DHRS9 (Dehydrogenase/reductase SDR family member 9), Homo sapiens

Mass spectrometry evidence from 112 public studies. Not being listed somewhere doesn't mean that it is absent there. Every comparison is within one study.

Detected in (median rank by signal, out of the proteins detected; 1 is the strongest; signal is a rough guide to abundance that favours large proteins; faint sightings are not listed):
bronchial epithelial cells: rank 240 of 3700 (1 study)
gastric tumor tissue: rank 200 of 1500 (1 study)
SW1990 cells: rank 520 of 7000 (1 study)
OE33 cells: rank 430 of 4600 (2 studies, 220 to 630)
HPAF-II cells: rank 450 of 3800 (2 studies, 270 to 630)
pancreatic ductal adenocarcinoma cells: rank 310 of 1400 (1 study)
organotypic epidermis: rank 670 of 6700 (1 study)
BxPC-3 cells: rank 480 of 3400 (2 studies, 480 to 490)
H441 cells: rank 770 of 7600 (3 studies, 380 to 880)
SU.86.86 cells: rank 830 of 7900 (1 study)
RT-112 cells: rank 540 of 2600 (1 study)
ABC-1 cells: rank 650 of 3300 (1 study)
PSN1 cells: rank 1100 of 8900 (1 study)
HCCLM3 cells: rank 940 of 5800 (1 study)
skin organoid epidermis: rank 1100 of 7100 (1 study)
urothelial cells (Homo sapiens with BK polyomavirus): rank 1100 of 7500 (1 study)
urothelial tumoroids: rank 850 of 3800 (1 study)
urothelial cells: rank 1200 of 7500 (1 study)
mature monocyte-derived dendritic cells (Homo sapiens with human herpesvirus 2): rank 890 of 3800 (1 study)
CHLA-266 cells: rank 760 of 2700 (1 study)
urothelial tumor cells: rank 910 of 3700 (1 study)
OCI-AML3 cells: rank 1100 of 5100 (2 studies, 850 to 1400)
HPAC cells: rank 1300 of 6100 (1 study)
macrophages: rank 1000 of 3600 (2 studies, 560 to 1500)
pericytes: rank 1400 of 6500 (1 study)
microglia: rank 1400 of 7200 (1 study)
pericytes (Homo sapiens with Human immunodeficiency virus 1 with Severe acute respiratory syndrome coronavirus 2): rank 1600 of 6500 (1 study)
NB4 cells: rank 1200 of 3800 (1 study)
nasal epithelium ALI culture: rank 1400 of 4300 (1 study)
nasal epithelium ALI culture (Homo sapiens with Severe acute respiratory syndrome coronavirus 2): rank 1400 of 4300 (1 study)
pericytes (Homo sapiens with Severe acute respiratory syndrome coronavirus 2): rank 1700 of 6500 (1 study)
EGI-1 cells: rank 1600 of 5800 (1 study)
AsPC-1 cells: rank 1600 of 5300 (2 studies, 1400 to 1800)
stratum corneum: rank 1300 of 3500 (1 study)
colon goblet cells: rank 1800 of 6800 (1 study)
metastatic pancreatic ductal adenocarcinoma tumor: rank 1900 of 7000 (1 study)
THP-1 cells: rank 1800 of 5900 (13 studies, middle half 1400 to 2400)
AML cells: rank 1800 of 6200 (2 studies, 1300 to 2400)
EA.hy926 cells: rank 2100 of 7900 (2 studies, 630 to 3600)
monocyte-derived mature dendritic cells (Homo sapiens with Human alphaherpesvirus 2): rank 1500 of 3900 (1 study)
urine: rank 1100 of 2300 (1 study)
alveolar type 2 epithelial cells: rank 1200 of 2600 (1 study)
monocyte-derived mature dendritic cells (Homo sapiens with Human alphaherpesvirus 1): rank 1600 of 3900 (1 study)
air-liquid interface bronchial epithelial cultures (Homo sapiens with Rhinovirus C): rank 1100 of 1900 (1 study)
head and neck squamous cell carcinoma tumor: rank 2500 of 9200 (1 study)
monocyte-derived macrophages: rank 1900 of 5000 (6 studies, 480 to 3000)
CFPAC-1 cells: rank 1300 of 2100 (1 study)
HCC1937 cells: rank 1800 of 4100 (1 study)
circulating osteoprogenitor cells: rank 1600 of 2900 (1 study)
pancreatic tumor epithelium: rank 1700 of 3200 (1 study)
keratinocytes: rank 2100 of 4300 (1 study)
monocyte-derived mature dendritic cells: rank 2000 of 3900 (1 study)
mature monocyte-derived dendritic cells (Homo sapiens with human herpesvirus 1): rank 2000 of 3800 (1 study)
skin: rank 2200 of 4400 (2 studies, 810 to 3700)
MOLM-13 cells: rank 2600 of 5800 (1 study)
colon mucosa: rank 2100 of 3300 (3 studies, 1400 to 2100)
U937 cells: rank 3200 of 7300 (1 study)
aortic smooth muscle cells: rank 2700 of 5300 (1 study)
THP-1 macrophages (Homo sapiens with Vaccinia virus): rank 3200 of 7200 (1 study)
colorectal tumor: rank 3400 of 8000 (2 studies, 230 to 6500)
melanoma: rank 3300 of 7300 (1 study)
transplanted colon organoids: rank 3300 of 6700 (1 study)
THP-1 cells (Homo sapiens with Semliki Forest virus): rank 2900 of 4900 (1 study)
iPSC-derived macrophages: rank 3300 of 6100 (2 studies, 1000 to 5500)
N/TERT-1 keratinocytes: rank 3500 of 6900 (1 study)
mature monocyte-derived dendritic cells: rank 2600 of 3800 (1 study)
OCI-AML5 cells: rank 3400 of 5900 (1 study)
THP-1 macrophages: rank 3300 of 5500 (6 studies, 2100 to 3400)
HPNE cells: rank 3200 of 4900 (1 study)
placenta barrier model: rank 3900 of 7000 (1 study)
colon: rank 3300 of 4800 (3 studies, 1300 to 4100)
ML-2 cells: rank 3700 of 5800 (1 study)
colon organoids: rank 4200 of 7400 (1 study)
bronchial epithelial cells (Homo sapiens with Severe acute respiratory syndrome-related coronavirus): rank 3800 of 5400 (1 study)
pancreatic cancer cells: rank 4100 of 6300 (1 study)
PLB-985 cells: rank 4100 of 5900 (1 study)
esophagus: rank 4200 of 6000 (1 study)
intestinal organoid monolayers (Homo sapiens with microbial community): rank 4300 of 6300 (1 study)
liver metastasis: rank 4700 of 7000 (1 study)
renal proximal tubular epithelial cells: rank 5200 of 7500 (1 study)

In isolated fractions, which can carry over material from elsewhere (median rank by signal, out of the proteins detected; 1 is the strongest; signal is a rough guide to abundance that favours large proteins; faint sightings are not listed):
bronchial epithelial cells, mucus: rank 1100 of 4000 (1 study)

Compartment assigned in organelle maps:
endoplasmic reticulum: THP-1 cells

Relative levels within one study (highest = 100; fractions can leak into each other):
upper aerodigestive tract cancer cell lines 100, pancreas cancer cell lines 77, urinary tract cancer cells 26, stomach cancer cell lines 17, down to endometrium cancer cell lines 6
HCC1954 cells 100, HCC1937 cells 48, HCC70 cells 23, HCC1569 cells 20, down to MCF7 cells 13
OCI-AML3 cells 100, THP-1 cells 65, MOLM-13 cells 19, OCI-AML5 cells 10, down to SET-2 cells 1
SU.86.86 cells 100
SW1990 cells 100, HPAC cells 30, AsPC-1 cells 22
gastric tumor tissue 100
NOMO-1 cells 100, MOLM-16 cells 2, K562 cells 1

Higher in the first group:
primary normal human bronchial epithelial cells (NHBE) grown in culture; DZNep vs vehicle, SARS-CoV-2 infected: 1.6-fold (n=6)
human BxPC-3 pancreatic ductal adenocarcinoma cells; RS-35d (20 µM, 24 h) vs DMSO vehicle: 1.8-fold (n=3)
human Calu-3 lung adenocarcinoma cells; ancestral SARS-CoV-2 (7 days) vs UV-inactivated ancestral virus: 1.8-fold (n=3)
human Calu-3 lung adenocarcinoma cells; ancestral SARS-CoV-2 (7 days) vs not infected: 1.6-fold (n=3)
differentiated epithelial cells of human colon organoids grown in vitro vs stem cells of human colon organoids grown in vitro; differentiated cells vs stem cells: 2.6-fold (n=3)
microdissected parenchymal regions of pancreas from pancreatic ductal adenocarcinoma patients; neoplastic parenchyma vs histologically healthy acinar parenchyma: 2.2-fold (n=9)
fresh-frozen tumour tissue from patients with liver or bile duct cancers; hepatocellular carcinoma vs intrahepatic cholangiocarcinoma on normal liver: 33-fold (n=6)
human PaTu-8902 pancreatic cancer cells; 500 nM brequinar (7 days) vs DMSO: 4.4-fold (n=3)
human PaTu-8902 pancreatic cancer cells; 5 uM brequinar (7 days) vs DMSO: 15-fold (n=3)
human RPE1 cells arrested in G1 with palbociclib; palbociclib 6 days vs 2 days: 1.3-fold (n=3)
human RPE1 cells arrested in G1 with palbociclib; palbociclib alone (enlarged) vs palbociclib plus Torin1 for 6 days: 1.3-fold (n=3)
human SW1222 colorectal cancer cells; hypoxia vs normoxia, both at pH 6.4: 3.8-fold (n=3)
human SW1222 colorectal cancer cells; acidic pH 6.4 vs pH 7.4, both in hypoxia: 5-fold (n=3)
human THP-1 monocytic cells; 40 nM bis-HTE-dd-cGAMP for 18 h vs untreated: 1.6-fold (n=4)
human U1 promonocytic cells latently infected with HIV-1; DON plus prostratin vs untreated: 1.4-fold (n=3)
human U937 promonocytic cells; prostratin vs untreated: 1.6-fold (n=3)
human U937 promonocytic cells; DON plus prostratin vs untreated: 1.4-fold (n=3)

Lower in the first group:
primary human alveolar type 2 epithelial cells cultured in decellularized human lung slices (newly synthesized proteins); TGF-β1 (2 ng/ml, days 7-13) vs untreated, both at day 13: quantified only in healthy day 13 (n=4)
extracellular vesicles isolated from the interstitium of human colon tissue; colon tumour vs non-tumour mucosa: 4.3-fold (n=10)
colon mucosa from surgical resections of humans; inflamed Crohn's disease vs non-IBD control: 4.9-fold (n=8)
colorectal adenocarcinoma tissue of colorectal cancer patients vs colonic mucosa of colorectal cancer patients; colorectal adenocarcinoma vs matched benign colonic mucosa: 5.2-fold (n=15)
macrophages differentiated from human induced pluripotent stem cells; IFNγ plus LPS (48 h) vs untreated: 1.5-fold (n=3)
macrophages differentiated from human induced pluripotent stem cells; IFNγ plus LPS vs IL-4 (48 h): 2.1-fold (n=3)
syncytiotrophoblasts differentiated in culture from human trophoblast stem cells; BAP1 overexpression vs control, after syncytiotrophoblast differentiation: 1.8-fold (n=3)
human THP-1 monocytic cells; LPS (100 ng/ml, 24 h) vs untreated: 1.8-fold (n=3)
PMA-differentiated human THP-1 macrophages vs human THP-1 cells; PMA-differentiated M0 macrophages vs undifferentiated THP-1 monocytes: 2.5-fold (n=3)

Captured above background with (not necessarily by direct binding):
RNA pull-downs from nuclear extract of human cultured cells; AMANZI G RNA pull-down vs sense control RNA pull-down: quantified only in AMANZI G (n=3)